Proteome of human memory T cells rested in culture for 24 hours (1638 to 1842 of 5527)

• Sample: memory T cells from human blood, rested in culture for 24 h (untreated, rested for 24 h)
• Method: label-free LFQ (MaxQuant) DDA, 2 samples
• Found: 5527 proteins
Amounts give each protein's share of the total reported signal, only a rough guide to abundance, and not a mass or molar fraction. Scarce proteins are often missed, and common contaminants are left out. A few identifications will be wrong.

• DNAJC13 (DnaJ homolog subfamily C member 13) | 62 ppm
• DRAP1 (Dr1-associated corepressor) | 62 ppm
• ACSS1 (Acetyl-coenzyme A synthetase 2-like, mitochondrial) | 61 ppm
• AQR (RNA helicase aquarius) | 61 ppm
• STXBP2 (Syntaxin-binding protein 2) | 61 ppm
• DFFA (DNA fragmentation factor subunit alpha) | 61 ppm
• EXOSC10 (Exosome complex component 10) | 61 ppm
• TAOK3 (Serine/threonine-protein kinase TAO3) | 61 ppm
• STAT5A (Signal transducer and activator of transcription 5A) | 61 ppm
• UPP1 (Uridine phosphorylase 1) | 61 ppm
• H0YC42 (Tumor protein D52) | 61 ppm
• ECPAS (Proteasome adapter and scaffold protein ECM29) | 61 ppm
• ZRANB2 (Zinc finger Ran-binding domain-containing protein 2) | 61 ppm
• GOLGA3 (Golgin subfamily A member 3) | 61 ppm
• MTX2 (Metaxin-2) | 61 ppm
• DENND1C (DENN domain-containing protein 1C) | 60 ppm
• DPYD (Dihydropyrimidine dehydrogenase [NADP(+)]) | 60 ppm
• BCAT2 (Branched-chain-amino-acid aminotransferase, mitochondrial) | 60 ppm
• SNW1 (SNW domain-containing protein 1) | 60 ppm
• ATG5 (Autophagy protein 5) | 60 ppm
• XAB2 (Pre-mRNA-splicing factor SYF1) | 60 ppm
• CEP135 (Centrosomal protein of 135 kDa) | 60 ppm
• NDUFA12 (NADH dehydrogenase [ubiquinone] 1 alpha subcomplex subunit 12) | 60 ppm
• CD47 (Leukocyte surface antigen CD47) | 60 ppm
• STK39 (STE20/SPS1-related proline-alanine-rich protein kinase) | 60 ppm
• RBM15 (RNA-binding protein 15) | 60 ppm
• SETD1A (Histone-lysine N-methyltransferase SETD1A) | 59 ppm
• STAM (Signal transducing adapter molecule 1) | 59 ppm
• UFM1 (Ubiquitin-fold modifier 1) | 59 ppm
• ACOT2 (Acyl-coenzyme A thioesterase 2, mitochondrial) | 59 ppm
• PPP2CA (Serine/threonine-protein phosphatase 2A catalytic subunit alpha isoform) | 59 ppm
• PARP10 (Protein mono-ADP-ribosyltransferase PARP10) | 59 ppm
• BCKDHA (2-oxoisovalerate dehydrogenase subunit alpha, mitochondrial) | 59 ppm
• NUP88 (Nuclear pore complex protein Nup88) | 59 ppm
• VTA1 (Vacuolar protein sorting-associated protein VTA1 homolog) | 59 ppm
• LSM14A (Protein LSM14 homolog A) | 59 ppm
• RAD23A (UV excision repair protein RAD23 homolog A) | 59 ppm
• PAPOLA (Poly(A) polymerase alpha) | 59 ppm
• SLC25A20 (Mitochondrial carnitine/acylcarnitine carrier protein) | 59 ppm
• KLC1 (Kinesin light chain) | 58 ppm
• RFC3 (Replication factor C subunit 3) | 58 ppm
• NFS1 (Cysteine desulfurase) | 58 ppm
• ATAD3A (ATPase family AAA domain-containing protein 3A) | 58 ppm
• ASH2L (Set1/Ash2 histone methyltransferase complex subunit ASH2) | 58 ppm
• CARHSP1 (Calcium-regulated heat-stable protein 1) | 58 ppm
• HDHD5 (Haloacid dehalogenase-like hydrolase domain-containing 5) | 58 ppm
• SMARCD2 (SWI/SNF-related matrix-associated actin-dependent regulator of chromatin subfamily D member 2) | 58 ppm
• ZC3H18 (Zinc finger CCCH domain-containing protein 18) | 58 ppm
• PPP2R5D (Serine/threonine-protein phosphatase 2A 56 kDa regulatory subunit delta isoform) | 58 ppm
• TNIK (TRAF2 and NCK-interacting protein kinase) | 58 ppm
• NIPSNAP2 (Protein NipSnap homolog 2) | 58 ppm
• NT5DC1 (5'-nucleotidase domain-containing protein 1) | 57 ppm
• PEPD (Xaa-Pro dipeptidase) | 57 ppm
• STIM1 (Stromal interaction molecule 1) | 57 ppm
• FGA (Fibrinogen alpha chain) | 57 ppm, found in 1 of 2
• GNL1 (Guanine nucleotide-binding protein-like 1) | 57 ppm
• RUFY1 (RUN and FYVE domain-containing protein 1) | 57 ppm
• PMM2 (Phosphomannomutase 2) | 57 ppm
• NDRG3 (Protein NDRG3) | 57 ppm
• THOC5 (THO complex subunit 5) | 57 ppm
• FKBP11 (Peptidyl-prolyl cis-trans isomerase FKBP11) | 57 ppm
• NAA50 (N-alpha-acetyltransferase 50) | 57 ppm
• NRBP1 (Nuclear receptor-binding protein) | 57 ppm
• PMPCA (Mitochondrial-processing peptidase subunit alpha) | 57 ppm
• PPCS (Phosphopantothenate--cysteine ligase) | 56 ppm
• LSM3 (U6 snRNA-associated Sm-like protein LSm3) | 56 ppm
• TBL3 (Transducin beta-like protein 3) | 56 ppm
• AIMP2 (Aminoacyl tRNA synthase complex-interacting multifunctional protein 2) | 56 ppm
• SNAPIN (SNARE-associated protein Snapin) | 56 ppm
• ISOC1 (Isochorismatase domain-containing protein 1) | 56 ppm
• CPT1A (Carnitine O-palmitoyltransferase 1, liver isoform) | 56 ppm
• KYAT3 (Kynurenine--oxoglutarate transaminase 3) | 56 ppm
• NCK1 (SH2/SH3 adapter protein NCK1) | 56 ppm
• HDDC3 (Guanosine-3',5'-bis(diphosphate) 3'-pyrophosphohydrolase MESH1) | 56 ppm
• VAMP2 (Vesicle-associated membrane protein 2) | 56 ppm
• ACAD9 (Complex I assembly factor ACAD9, mitochondrial) | 56 ppm
• GSTM3 (Glutathione S-transferase Mu 3) | 56 ppm
• CISD1 (CDGSH iron-sulfur domain-containing protein 1) | 56 ppm
• NDUFS4 (NADH dehydrogenase [ubiquinone] iron-sulfur protein 4, mitochondrial) | 55 ppm
• DOCK9 (Dedicator of cytokinesis 9) | 55 ppm
• EIF2A (Eukaryotic translation initiation factor 2A) | 55 ppm
• TXN2 (Thioredoxin, mitochondrial) | 55 ppm
• RTTN (Rotatin) | 55 ppm
• RBM10 (RNA-binding protein 10) | 55 ppm
• CPSF3 (Cleavage and polyadenylation specificity factor subunit 3) | 55 ppm
• GATAD2A (Transcriptional repressor p66-alpha) | 55 ppm
• UQCRH (Cytochrome b-c1 complex subunit 6, mitochondrial) | 55 ppm
• CLYBL (Citramalyl-CoA lyase, mitochondrial) | 55 ppm
• RGS14 (Regulator of G-protein signaling 14) | 55 ppm
• SEC61A1 (Protein transport protein Sec61 subunit alpha isoform 1) | 55 ppm
• ASAH1 (Acid ceramidase) | 55 ppm
• NDUFB8 (NADH dehydrogenase [ubiquinone] 1 beta subcomplex subunit 8, mitochondrial) | 55 ppm
• PPP3CB (Serine/threonine-protein phosphatase 2B catalytic subunit beta isoform) | 55 ppm
• MORC3 (MORC family CW-type zinc finger protein 3) | 55 ppm
• UMPS (Uridine 5'-monophosphate synthase) | 54 ppm
• LETM1 (Mitochondrial proton/calcium exchanger protein) | 54 ppm
• HLA-C (HLA class I histocompatibility antigen, C alpha chain) | 54 ppm
• SUPV3L1 (ATP-dependent RNA helicase SUPV3L1, mitochondrial) | 54 ppm
• EIF2B1 (Translation initiation factor eIF2B subunit alpha) | 54 ppm
• EPS15L1 (Epidermal growth factor receptor substrate 15-like 1) | 54 ppm
• CRYBG1 (Beta/gamma crystallin domain-containing protein 1) | 54 ppm
• IRF3 (Interferon regulatory factor 3) | 54 ppm
• VAPA (Vesicle-associated membrane protein-associated protein A) | 54 ppm
• HDDC2 (5'-deoxynucleotidase HDDC2) | 54 ppm
• CCDC158 (Coiled-coil domain-containing protein 158) | 54 ppm
• NUCKS1 (Nuclear ubiquitous casein and cyclin-dependent kinase substrate 1) | 54 ppm
• SUMO1 (Small ubiquitin-related modifier 1) | 54 ppm
• TECPR1 (Tectonin beta-propeller repeat-containing protein 1) | 54 ppm
• BCCIP (BRCA2 and CDKN1A-interacting protein) | 54 ppm
• GNL3 (Guanine nucleotide-binding protein-like 3) | 54 ppm
• ACO1 (Cytoplasmic aconitate hydratase) | 54 ppm
• TMED9 (Transmembrane emp24 domain-containing protein 9) | 54 ppm
• COPS7B (COP9 signalosome complex subunit 7b) | 54 ppm
• CUL4A (Cullin-4A) | 54 ppm
• NAAA (N-acylethanolamine-hydrolyzing acid amidase) | 54 ppm
• PCIF1 (mRNA (2'-O-methyladenosine-N(6)-)-methyltransferase) | 54 ppm
• ARHGEF2 (Rho guanine nucleotide exchange factor 2) | 54 ppm
• VCPIP1 (Deubiquitinating protein VCPIP1) | 54 ppm
• EIF2AK2 (Interferon-induced, double-stranded RNA-activated protein kinase) | 54 ppm
• HMGN1 (Non-histone chromosomal protein HMG-14) | 54 ppm
• CLIP1 (CAP-Gly domain-containing linker protein 1) | 53 ppm
• MRTO4 (mRNA turnover protein 4 homolog) | 53 ppm
• SULT1B1 (Sulfotransferase 1B1) | 53 ppm
• CD3D (T-cell surface glycoprotein CD3 delta chain) | 53 ppm
• NUP85 (Nuclear pore complex protein Nup85) | 53 ppm
• PRPS2 (Ribose-phosphate pyrophosphokinase 2) | 53 ppm
• TMX4 (Thioredoxin-related transmembrane protein 4) | 53 ppm
• OCIAD1 (OCIA domain-containing protein 1) | 53 ppm
• SEPTIN3 (Neuronal-specific septin-3) | 53 ppm
• IPCEF1 (Interactor protein for cytohesin exchange factors 1) | 53 ppm
• ACSF3 (Malonate--CoA ligase ACSF3, mitochondrial) | 53 ppm
• SEC16A (Protein transport protein Sec16A) | 53 ppm
• DTYMK (Thymidylate kinase) | 53 ppm
• FBP1 (Fructose-1,6-bisphosphatase 1) | 53 ppm
• SCAF4 (SR-related and CTD-associated factor 4) | 52 ppm
• TRIR (Telomerase RNA component interacting RNase) | 52 ppm
• CARMIL2 (Capping protein, Arp2/3 and myosin-I linker protein 2) | 52 ppm
• MICAL1 ([F-actin]-monooxygenase MICAL1) | 52 ppm
• RPS6KA5 (Ribosomal protein S6 kinase alpha-5) | 52 ppm
• GMIP (GEM-interacting protein) | 52 ppm
• FKBP15 (FK506-binding protein 15) | 52 ppm
• DYNLT3 (Dynein light chain Tctex-type 3) | 52 ppm
• GLG1 (Golgi apparatus protein 1) | 52 ppm
• CDC42SE2 (CDC42 small effector protein 2) | 52 ppm
• RBX1 (E3 ubiquitin-protein ligase RBX1) | 52 ppm
• MAP4K1 (Mitogen-activated protein kinase kinase kinase kinase) | 52 ppm
• TSFM (Elongation factor Ts, mitochondrial) | 52 ppm
• CSTF3 (Cleavage stimulation factor subunit 3) | 52 ppm
• BROX (BRO1 domain-containing protein BROX) | 52 ppm
• JAK1 (Tyrosine-protein kinase JAK1) | 52 ppm
• HDAC4 (Histone deacetylase 4) | 52 ppm
• ETS1 (Protein C-ets-1) | 52 ppm
• UQCRQ (Cytochrome b-c1 complex subunit 8) | 52 ppm
• PRKCH (Protein kinase C eta type) | 52 ppm
• KGD4 (Alpha-ketoglutarate dehydrogenase component 4) | 51 ppm
• MIX23 (Protein MIX23) | 51 ppm
• DNAJB11 (DnaJ homolog subfamily B member 11) | 51 ppm
• AP3M1 (AP-3 complex subunit mu-1) | 51 ppm
• A0A1W2PRB8 (Cofactor required for Sp1 transcriptional activation subunit 6) | 51 ppm
• GRPEL1 (GrpE protein homolog 1, mitochondrial) | 51 ppm
• NDUFAF2 (NADH dehydrogenase [ubiquinone] 1 alpha subcomplex assembly factor 2) | 51 ppm
• UBR1 (E3 ubiquitin-protein ligase UBR1) | 51 ppm
• HMGCL (Hydroxymethylglutaryl-CoA lyase, mitochondrial) | 51 ppm
• PGRMC2 (Membrane-associated progesterone receptor component 2) | 51 ppm
• SELL (L-selectin) | 51 ppm
• ATXN2L (Ataxin-2-like protein) | 51 ppm
• S100A8 (Protein S100-A8) | 51 ppm
• TIMM44 (Mitochondrial import inner membrane translocase subunit TIM44) | 51 ppm
• FAM114A2 (Protein FAM114A2) | 51 ppm
• EDF1 (Endothelial differentiation-related factor 1) | 50 ppm
• EHD4 (EH domain-containing protein 4) | 50 ppm
• MMUT (Methylmalonyl-CoA mutase, mitochondrial) | 50 ppm
• PHF1 (PHD finger protein 1) | 50 ppm
• WDR36 (WD repeat-containing protein 36) | 50 ppm
• CHMP7 (Charged multivesicular body protein 7) | 50 ppm
• EXOSC3 (Exosome complex component RRP40) | 50 ppm
• WASHC5 (WASH complex subunit 5) | 50 ppm
• WDR43 (WD repeat-containing protein 43) | 50 ppm
• ARRB1 (Beta-arrestin-1) | 50 ppm
• SIPA1 (Signal-induced proliferation-associated protein 1) | 50 ppm
• TSC22D4 (TSC22 domain family protein 4) | 50 ppm
• CBL (E3 ubiquitin-protein ligase CBL) | 50 ppm
• VAC14 (Protein VAC14 homolog) | 50 ppm
• GNAS (Guanine nucleotide-binding protein G(s) subunit alpha isoforms short) | 50 ppm
• BUD31 (Protein BUD31 homolog) | 49 ppm
• HSDL2 (Hydroxysteroid dehydrogenase-like protein 2) | 49 ppm
• PECR (Peroxisomal trans-2-enoyl-CoA reductase) | 49 ppm
• PRKAA1 (5'-AMP-activated protein kinase catalytic subunit alpha-1) | 49 ppm
• EEF1E1 (Eukaryotic translation elongation factor 1 epsilon-1) | 49 ppm
• PSTPIP1 (Proline-serine-threonine phosphatase-interacting protein 1) | 49 ppm
• ITGA4 (Integrin alpha-4) | 49 ppm
• PRPF3 (U4/U6 small nuclear ribonucleoprotein Prp3) | 49 ppm
• NCOR1 (Nuclear receptor corepressor 1) | 49 ppm
• TPM3 (Tropomyosin 3) | 49 ppm, found in 1 of 2
• SLK (STE20-like serine/threonine-protein kinase) | 49 ppm
• SCFD1 (Sec1 family domain-containing protein 1) | 49 ppm
• VPS26B (Vacuolar protein sorting-associated protein 26B) | 49 ppm
• SKIC2 (Superkiller complex protein 2) | 49 ppm
• CTR9 (RNA polymerase-associated protein CTR9 homolog) | 49 ppm
• TFG (Protein TFG) | 49 ppm
• NDUFB11 (NADH dehydrogenase [ubiquinone] 1 beta subcomplex subunit 11, mitochondrial) | 49 ppm
• THOP1 (Thimet oligopeptidase) | 49 ppm
• CTSC (Dipeptidyl peptidase 1) | 49 ppm
• RAB21 (Ras-related protein Rab-21) | 48 ppm
• PYHIN1 (Pyrin and HIN domain-containing protein 1) | 48 ppm